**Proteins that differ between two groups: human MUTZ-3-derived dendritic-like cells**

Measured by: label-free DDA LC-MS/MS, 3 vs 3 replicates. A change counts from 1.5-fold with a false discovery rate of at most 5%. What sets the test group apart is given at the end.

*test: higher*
gene_name,factor,replicates_agreeing
FDFT1,7.4-fold,3/3
MVK,6-fold,3/3
CYP51A1,4.4-fold,3/3
TGFBR1,4.1-fold,3/3
DHCR7,4.1-fold,3/3
ACAT2,4-fold,3/3
MVD,3.5-fold,3/3
FADS2,3.3-fold,3/3
SQSTM1,3.1-fold,3/3
HMGCS1,2.6-fold,3/3
SDCBP,2.4-fold,3/3
FDPS,2.3-fold,3/3
TMEM97,2.2-fold,3/3
CD63,2-fold,3/3
CAPG,1.8-fold,3/3
FASN,1.7-fold,3/3

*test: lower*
symbol,factor,replicates_agreeing
KPNA2,1.9-fold,3/3

What differed: POEA (24 h) vs water. Polyethoxylated tallow amine (POEA) is a surfactant added to many glyphosate herbicide formulations to help the active ingredient penetrate plant tissue. MUTZ-3-derived dendritic-like cells, a human model for testing skin-sensitizing potential, were exposed to POEA for 24 hours and compared with water-treated cells.

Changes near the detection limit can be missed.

Half of the proteins that rise belong to the mevalonate and cholesterol synthesis pathway, among them HMG-CoA synthase, mevalonate kinase, farnesyl pyrophosphate synthase, squalene synthase, CYP51A1 and DHCR7. This is the pattern expected when membrane-active agents deplete cellular sterols and activate SREBP signalling. The autophagy receptor sequestosome-1 and the endosomal tetraspanin CD63 also increase.